Candida albicans orf19.11466 (PhoD_2 domain-containing protein)

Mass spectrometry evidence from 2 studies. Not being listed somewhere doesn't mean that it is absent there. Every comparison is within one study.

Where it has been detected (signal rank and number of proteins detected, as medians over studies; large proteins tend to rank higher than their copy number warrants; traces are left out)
cultured cells; no. 1600 of 3300 (1 study)
bone marrow-derived macrophages (Mus musculus with Candida albicans); no. 3900 of 9300 (1 study)

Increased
Spider medium vs YNB minimal medium — Candida albicans SC5314 cells — 1.7× (n=4)